**TCIRG1 (V-type proton ATPase 116 kDa subunit a 3) in Homo sapiens [Q13488] (entries 1 to 272 of 544)**

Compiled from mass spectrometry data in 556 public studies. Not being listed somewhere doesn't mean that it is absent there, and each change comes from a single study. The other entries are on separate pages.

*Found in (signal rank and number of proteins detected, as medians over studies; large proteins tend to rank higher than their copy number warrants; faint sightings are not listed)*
• hepatic stellate cells	#300 of 6400 (1 study)
• macrophages	#300 of 3600 (2 studies, 280 to 310)
• microglia	#460 of 7200 (1 study)
• monocytes (Homo sapiens with Zika virus)	#330 of 2800 (1 study)
• blood neutrophils	#410 of 3800 (9 studies, middle half 340 to 640)
• monocyte-derived macrophages	#500 of 3900 (10 studies, middle half 340 to 620)
• valve interstitial cells	#760 of 7600 (1 study)
• proximal tubular epithelial cells	#700 of 6400 (1 study)
• iPSC-derived macrophages	#600 of 4500 (4 studies, 120 to 990)
• bronchoalveolar lavage fluid	#630 of 4600 (1 study)
• myospheres	#470 of 2500 (1 study)
• liver sinusoidal endothelial cells	#800 of 6800 (1 study)
• kidney tubular epithelial cells	#1000 of 9200 (1 study)
• 3D bone model	#620 of 3300 (1 study)
• THP-1 macrophages	#750 of 4800 (9 studies, middle half 710 to 1300)
• tumor-associated macrophages	#770 of 4700 (2 studies, 630 to 920)
• gastric tumor tissue	#440 of 1500 (1 study)
• NUGC-4 cells	#560 of 2300 (1 study)
• sputum	#590 of 2600 (1 study)
• sonicate fluid	#630 of 2700 (1 study)
• adrenal gland	#980 of 6300 (3 studies, 770 to 1300)
• pleura	#930 of 5500 (1 study)
• mature monocyte-derived dendritic cells (Homo sapiens with human herpesvirus 2)	#780 of 3800 (1 study)
• jejunal enteroids	#1000 of 6700 (1 study)
• HFF-1 cells (Homo sapiens with Human betaherpesvirus 5)	#950 of 5100 (1 study)
• neutrophils	#720 of 2900 (5 studies, 390 to 1500)
• Tig120 fibroblasts	#800 of 3500 (1 study)
• lung alveoli	#560 of 1700 (1 study)
• N/TERT-1 keratinocytes	#1100 of 6900 (1 study)
• cultured adipocytes	#1100 of 6000 (1 study)
• iPSC-derived microglia	#970 of 4800 (4 studies, 530 to 1200)
• intervertebral disc (Homo sapiens with Mycobacterium tuberculosis)	#520 of 1400 (1 study)
• HBLAK cells	#690 of 2400 (1 study)
• peripheral blood AML blasts	#1100 of 5500 (1 study)
• coronary artery smooth muscle cells	#860 of 3600 (2 studies, 250 to 1500)
• osteoblasts	#1200 of 7100 (1 study)
• pelvis bone marrow	#1100 of 5500 (1 study)
• OCI-AML3 cells	#1100 of 5100 (2 studies, 460 to 1700)
• TIG-3 cells	#1200 of 6700 (1 study)
• IMR-90 cells	#1300 of 7500 (1 study)
• low-density neutrophils	#880 of 3200 (1 study)
• AML blasts	#1200 of 5800 (2 studies, 1000 to 1300)
• blood outgrowth endothelial cells	#1400 of 8300 (1 study)
• vertebra bone marrow	#1200 of 5400 (1 study)
• skin fibroblasts	#1100 of 4300 (8 studies, middle half 840 to 1500)
• kidney endothelial cells	#1500 of 8500 (1 study)
• skeletal muscle myotubes	#990 of 3400 (2 studies, 820 to 1200)
• intestinal epithelial cell monolayers	#1300 of 5500 (1 study)
• enteroids	#1400 of 6300 (1 study)
• WI-38 cells	#880 of 2500 (1 study)
• QH cells	#1000 of 3500 (1 study)
• THP-1 macrophages (Homo sapiens with Vaccinia virus)	#1500 of 7200 (1 study)
• circulating osteoprogenitor cells	#960 of 2900 (1 study)
• liver endothelial cells	#1700 of 8400 (1 study)
• monocyte-derived mature dendritic cells (Homo sapiens with Human alphaherpesvirus 2)	#1100 of 3900 (1 study)
• U-87 MG cells	#1600 of 7400 (3 studies, 1200 to 2500)
• lung endothelial cells	#1700 of 8500 (1 study)
• dermal microvascular endothelial cells	#1500 of 6500 (1 study)
• ML-2 cells	#1400 of 5800 (1 study)
• cardiac endothelial cells	#1700 of 8400 (1 study)
• monocyte-derived dendritic cells	#880 of 2100 (1 study)
• dermal fibroblasts	#1500 of 5700 (9 studies, middle half 1200 to 1900)
• adrenal medulla	#980 of 2400 (1 study)
• leukocytes	#590 of 880 (1 study)
• cultured cancer cells	#1800 of 8300 (1 study)
• pancreatic tumor	#1700 of 7600 (3 studies, 1600 to 3500)
• cardiac microtissue	#1200 of 3300 (1 study)
• aortic smooth muscle cells	#1500 of 5300 (1 study)
• myotubes	#1200 of 3700 (2 studies, 1200 to 1300)
• mesenchymal stem cells	#1400 of 4800 (4 studies, 890 to 4600)
• brain endothelial cells	#1900 of 8500 (1 study)
• intermediate monocytes	#1300 of 4100 (1 study)
• lung	#1800 of 7300 (4 studies, 990 to 2300)
• meibomian gland carcinoma cells	#1300 of 3800 (1 study)
• HFFF2 cells	#1800 of 6700 (1 study)
• monocyte-derived mature dendritic cells (Homo sapiens with Human alphaherpesvirus 1)	#1300 of 3900 (1 study)
• placenta barrier model	#1800 of 7000 (1 study)
• SKM-1 cells	#1700 of 6000 (1 study)
• HFF-1 cells	#1500 of 4700 (4 studies, 1100 to 2600)
• mature monocyte-derived dendritic cells	#1300 of 3800 (1 study)
• adipose-derived stem cells	#1200 of 3100 (1 study)
• esophagus	#1400 of 3800 (2 studies, 630 to 2100)
• bile duct	#1500 of 4600 (1 study)
• monocyte-derived mature dendritic cells	#1400 of 3900 (1 study)
• bone marrow mesenchymal stem cells	#1400 of 4000 (3 studies, 1000 to 1600)
• iPSC-derived endothelial cells	#1800 of 6700 (1 study)
• soleus muscle	#1700 of 5800 (1 study)
• Hs 766T cells	#1200 of 2700 (1 study)
• mature monocyte-derived dendritic cells (Homo sapiens with human herpesvirus 1)	#1400 of 3800 (1 study)
• BJ-5ta cells	#1800 of 6400 (1 study)
• lung adenocarcinoma cells	#2000 of 7100 (2 studies, 1400 to 2500)
• peripheral blood leukemia cells	#1700 of 5600 (3 studies, 1200 to 2200)
• bone marrow stromal stem cells	#1400 of 3700 (1 study)
• HFFF2 cells (Homo sapiens with Human betaherpesvirus 5)	#1900 of 6800 (1 study)
• epithelium overlying fibroblastic foci	#1200 of 2500 (1 study)
• liver spheroids	#1800 of 5900 (1 study)
• HUVEC	#1900 of 6500 (5 studies, 1600 to 3200)
• pelvis	#1800 of 5400 (1 study)
• monocytes	#1300 of 2900 (4 studies, 330 to 2600)
• endothelial cells	#1600 of 4300 (1 study)
• brain microvascular endothelial cells	#1700 of 4900 (5 studies, 1300 to 2900)
• cardiac fibroblasts	#1400 of 3200 (2 studies, 920 to 1800)
• carotid atherosclerotic plaque	#1600 of 4400 (1 study)
• GAMG cells	#2000 of 7000 (2 studies, 1800 to 2200)
• HCCLM3 cells	#1900 of 5800 (1 study)
• mature scar	#920 of 1400 (1 study)
• iris	#1300 of 2800 (1 study)
• SU.86.86 cells	#2200 of 7900 (1 study)
• organotypic epidermis	#2000 of 6700 (1 study)
• acute myeloid leukemia cells	#1600 of 4300 (1 study)
• bronchial epithelial cells (Homo sapiens with Severe acute respiratory syndrome coronavirus 2)	#1800 of 5400 (1 study)
• bronchial epithelial cells (Homo sapiens with Severe acute respiratory syndrome-related coronavirus)	#1800 of 5400 (1 study)
• HT-1080 cells	#2300 of 8500 (2 studies, 2000 to 2700)
• tumor pericytes	#1900 of 5600 (1 study)
• fibroblasts	#2100 of 6800 (5 studies, 860 to 2900)
• MRC-5 cells	#2000 of 5900 (1 study)
• astrocytes (Homo sapiens with Human immunodeficiency virus 1 with Severe acute respiratory syndrome coronavirus 2)	#1900 of 5600 (1 study)
• granulosa cells	#1700 of 4600 (3 studies, 1700 to 2400)
• THP-1 cells (Homo sapiens with Mycobacterium marinum)	#1400 of 3100 (1 study)
• pancreatic tumor epithelium	#1400 of 3200 (1 study)
• RPTEC/TERT1 cells	#1600 of 4000 (1 study)
• MRC-5 cells (Homo sapiens with Simian adenovirus Y25 with Severe acute respiratory syndrome coronavirus 2)	#2000 of 5900 (1 study)
• fibroblasts (Homo sapiens with Human betaherpesvirus 5)	#2100 of 6900 (1 study)
• PL-21 cells	#2000 of 5700 (1 study)
• SK-MEL-28 cells	#2200 of 7000 (2 studies, 1900 to 2400)
• amniotic fluid cells	#1400 of 2700 (1 study)
• Huh7 cells	#2400 of 8600 (4 studies, 2200 to 3400)
• exocrine pancreas parenchyma	#2000 of 5900 (1 study)
• bone marrow mesenchymal stromal cells	#1800 of 4800 (2 studies, 1500 to 2100)
• astrocytes (Homo sapiens with Severe acute respiratory syndrome coronavirus 2)	#2000 of 5600 (1 study)
• iPSC-derived cardioids	#1800 of 4600 (1 study)
• pancreatic stroma	#1900 of 5300 (1 study)
• THP-1 cells (Homo sapiens with Semliki Forest virus)	#1900 of 4900 (1 study)
• SGBS preadipocytes	#1400 of 2600 (1 study)
• aortic endothelial cells	#2100 of 6100 (2 studies, 1900 to 2300)
• brown adipocytes	#1500 of 3100 (1 study)
• astrocytes	#1900 of 4800 (2 studies, 1700 to 2000)
• olfactory neuroepithelial cells	#1500 of 2900 (1 study)
• trophoblast stem cells	#1800 of 4400 (1 study)
• THP-1 cells	#1900 of 5100 (15 studies, middle half 1100 to 3300)
• bronchial epithelial cells	#1800 of 4600 (2 studies)
• foreskin fibroblasts	#1500 of 3000 (3 studies, 1100 to 1600)
• Capan-2 cells	#1900 of 4900 (1 study)
• LS180 cells	#2900 of 11000 (1 study)
• colorectal tumor	#2500 of 8000 (2 studies, 2000 to 3000)
• synovial fibroblasts	#2200 of 6000 (1 study)
• ERα-CALUX cells	#1900 of 4700 (1 study)
• exocrine pancreas	#2300 of 6700 (1 study)
• ovarian tumor	#2400 of 7300 (3 studies, 2100 to 3800)
• HFF-1 cells (Homo sapiens with Monkeypox virus)	#1600 of 3000 (1 study)
• CuFi-5 cells	#1700 of 3700 (1 study)
• nasal epithelium ALI culture (Homo sapiens with Severe acute respiratory syndrome coronavirus 2)	#1900 of 4300 (1 study)
• liver metastasis	#2400 of 7000 (1 study)
• intestinal organoid monolayers (Homo sapiens with microbial community)	#2300 of 6300 (1 study)
• umbilical vein endothelial cells	#2200 of 5900 (3 studies, 1700 to 4300)
• endothelial colony forming cells	#2600 of 8300 (1 study)
• cancer-associated fibroblasts	#2400 of 6700 (2 studies, 2300 to 2500)
• limbal epithelial stem cells	#1900 of 4100 (1 study)
• nasal epithelium ALI culture	#1900 of 4300 (1 study)
• peripheral blood mononuclear cells	#2300 of 6100 (4 studies, 1400 to 2900)
• alveolar type 2 epithelial cells	#1500 of 2600 (1 study)
• giant cell tumor of bone cells	#2500 of 7000 (1 study)
• metastatic pancreatic ductal adenocarcinoma tumor	#2500 of 7000 (1 study)
• HL-60 cells	#2300 of 5700 (3 studies, 1000 to 3400)
• vertebra	#2300 of 5700 (1 study)
• EGI-1 cells	#2300 of 5800 (1 study)
• ARPE-19 cells	#2700 of 8300 (1 study)
• PLB-985 cells	#2300 of 5900 (1 study)
• OE33 cells	#2200 of 5500 (1 study)
• AsPC-1 cells	#2100 of 4600 (2 studies, 1300 to 2800)
• PC-3 cells	#2400 of 5800 (8 studies, middle half 1900 to 3400)
• skull bone marrow	#2000 of 4300 (1 study)
• A-498 cells	#2700 of 7400 (1 study)
• lentoid bodies	#2900 of 8700 (1 study)
• Mono-Mac-6 cells	#2400 of 6000 (1 study)
• breast tumor	#2100 of 4400 (6 studies, 1300 to 3400)
• skull	#2000 of 4200 (2 studies, 2000 to 2100)
• lung tumor	#2200 of 4700 (5 studies, 1700 to 2700)
• cytotrophoblast progenitor cells	#1700 of 2900 (1 study)
• UPMM3 cells	#1800 of 3200 (1 study)
• PEO1 cells	#2600 of 6300 (1 study)
• gingival crevicular fluid (Homo sapiens with microbial community)	#1600 of 2500 (1 study)
• UPMM2 cells	#1800 of 3000 (1 study)
• T24 cells	#2900 of 7700 (2 studies, 1800 to 4000)
• BT-549 cells	#2800 of 7200 (2 studies, 2100 to 3400)
• tumor	#2600 of 6200 (1 study)
• NUGC cells	#1600 of 2200 (1 study)
• myoblasts	#1900 of 3400 (1 study)
• melanoma	#2600 of 6100 (2 studies, 2500 to 2600)
• LM3 cells	#2400 of 5300 (1 study)
• OCI-AML2 cells	#2400 of 5200 (2 studies, 2300 to 2500)
• AML cells	#2700 of 6300 (2 studies, 1700 to 3600)
• podocytes	#1800 of 2900 (1 study)
• MOLM-13 cells	#2900 of 7600 (2 studies, 2300 to 3600)
• DKFZ-BT66 cells	#2500 of 5700 (1 study)
• Burkitt lymphoma tumor	#2400 of 4900 (1 study)
• myoblasts (Homo sapiens with Zika virus)	#1900 of 3300 (1 study)
• Hs 578T cells	#2600 of 5800 (1 study)
• fibroblasts (Homo sapiens with Murine respirovirus)	#2900 of 7300 (1 study)
• ovarian clear cell carcinoma cells	#2700 of 6100 (1 study)
• HPAF-II cells	#1800 of 2700 (1 study)
• trophectoderm stem cells	#1900 of 3000 (1 study)
• MV4-11 cells	#2900 of 7000 (4 studies, 1700 to 3800)
• OVCAR-8 cells	#2800 of 6300 (2 studies, 1500 to 4100)
• K029A cells	#2800 of 6600 (1 study)
• A549-hACE2 cells	#2900 of 6700 (1 study)
• MM.1S cells	#2700 of 5900 (5 studies, 1800 to 3500)
• kidney	#2400 of 4600 (2 studies, 860 to 3900)
• KGN cells	#2300 of 4100 (3 studies, 2100 to 2300)
• BT40 cells	#2400 of 4600 (1 study)
• pericytes	#2900 of 6500 (1 study)
• pancreatic islets	#2400 of 4700 (1 study)
• CD4+ T cells	#3100 of 7700 (2 studies, 2300 to 4000)
• NB4 cells	#2500 of 4900 (2 studies, 1700 to 3300)
• SK-OV-3 cells	#2500 of 4800 (1 study)
• adipocytes	#2000 of 3000 (1 study)
• colon	#2500 of 4800 (3 studies, 960 to 3500)
• ovarian carcinoma	#2400 of 4400 (1 study)
• LS1034 cells	#3200 of 7900 (1 study)
• meninges	#2000 of 3100 (1 study)
• 1BR3-hTERT cells	#3100 of 7400 (1 study)
• HT-29 cells	#3500 of 9100 (3 studies, 2100 to 4300)
• CD8+ T cell clones	#1900 of 2800 (1 study)
• renal proximal tubular epithelial cells	#3200 of 7500 (1 study)
• A549-hACE2 cells (Homo sapiens with Severe acute respiratory syndrome coronavirus 2)	#3000 of 6700 (1 study)
• MDA-MB-231 cells	#3000 of 6500 (10 studies, middle half 2400 to 3700)
• bone marrow mesenchymal progenitor cells	#2200 of 3500 (1 study)
• honeycomb cyst airway	#2200 of 3500 (1 study)
• pancreatic stellate cells	#2400 of 4200 (1 study)
• PSN1 cells	#3500 of 8900 (1 study)
• renal proximal tubular epithelial cells (Homo sapiens with BK polyomavirus)	#3200 of 7500 (1 study)
• craniopharyngioma	#2200 of 3600 (1 study)
• WM239A cells	#3200 of 7200 (1 study)
• DKFZ-BT40 cells	#2800 of 5600 (1 study)
• A549 cells (Homo sapiens with Influenza A virus)	#3600 of 8800 (2 studies, 3000 to 4100)
• pancreatic duct-like organoids	#2400 of 3900 (1 study)
• coronary artery endothelial cells	#2700 of 4800 (1 study)
• H4 cells	#2800 of 5100 (1 study)
• HFFF-TERT fibroblasts (Homo sapiens with Human betaherpesvirus 5)	#3200 of 7000 (2 studies, 3200 to 3300)
• RKO cells	#3300 of 7300 (2 studies, 3000 to 3600)
• pericytes (Homo sapiens with Human immunodeficiency virus 1 with Severe acute respiratory syndrome coronavirus 2)	#3100 of 6500 (1 study)
• cholangiocytes	#3400 of 7500 (1 study)
• T47D cells	#3200 of 6900 (1 study)
• SIG-M5 cells	#3000 of 5800 (1 study)
• U251 cells	#2600 of 4500 (2 studies, 2500 to 2800)
• SNU-387 cells	#3100 of 6300 (2 studies, 2900 to 3300)
• synovial membrane	#3300 of 7000 (1 study)
• HPNE cells	#2800 of 4900 (1 study)
• T cells	#2800 of 5300 (2 studies, 2200 to 3500)
• pericytes (Homo sapiens with Severe acute respiratory syndrome coronavirus 2)	#3200 of 6500 (1 study)
• retinal pigment epithelium	#3300 of 7100 (1 study)
• dermal lymphatic endothelial cells	#2700 of 4600 (1 study)
• A549 cells (Homo sapiens with Human adenovirus C serotype 5)	#2900 of 5600 (1 study)
• EOL-1 cells	#3000 of 5900 (1 study)
• pancreatic cancer cells	#3300 of 7000 (2 studies, 2700 to 3900)
• H441 cells	#3500 of 7700 (2 studies, 3000 to 4000)
• MM6 cells	#3100 of 5900 (1 study)
• head and neck squamous cell carcinoma tumor	#3900 of 9200 (1 study)
• blood	#2400 of 3400 (1 study)
• SUM159PT cells	#3000 of 5600 (3 studies, 2900 to 3200)
• skin	#2900 of 5000 (2 studies, 2600 to 3100)
• pancreatic neuroendocrine neoplasm	#3400 of 7000 (1 study)
• mesangial cells	#3400 of 6800 (1 study)
• pancreas	#3300 of 6300 (2 studies, 2700 to 3800)
• HFF cells infected with parasites (Toxoplasma gondii with Homo sapiens)	#2600 of 4000 (1 study)
• skeletal muscle	#2900 of 5100 (1 study)
• A549-ACE2 cells	#3200 of 6000 (2 studies, 3100 to 3200)
• A549 cells	#3500 of 7200 (13 studies, middle half 3000 to 4200)
• oral squamous cell carcinoma	#2800 of 4600 (1 study)
• HepG2 cells	#3700 of 7800 (9 studies, middle half 3100 to 3800)
• A549-ACE2 cells (Homo sapiens with Severe acute respiratory syndrome-related coronavirus)	#3200 of 5700 (1 study)
• LX-2 cells	#3600 of 7300 (2 studies, 3400 to 3800)